## Smim29, Small integral membrane protein 29 in Mus musculus

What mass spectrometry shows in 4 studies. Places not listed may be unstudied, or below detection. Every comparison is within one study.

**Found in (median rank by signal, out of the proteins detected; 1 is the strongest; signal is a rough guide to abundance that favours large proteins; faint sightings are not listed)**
bone marrow inflammatory monocytes: rank 4500 of 6700 (1 study)
hippocampal neurons: rank 5000 of 8000 (1 study)

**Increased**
mouse Hepa1-6 hepatoma cells | 6-AN/Cys@ZIF-8 (24 h) vs untreated | 1.5x (n=4)
cultured primary mouse mast cells | IL-4 vs untreated | 2.2x (n=4)
cultured primary mouse mast cells | IgE and IL-4 vs untreated | 3.4x (n=4)
cultured primary mouse mast cells | IL-4 and IL-33 vs untreated | 1.5x (n=4)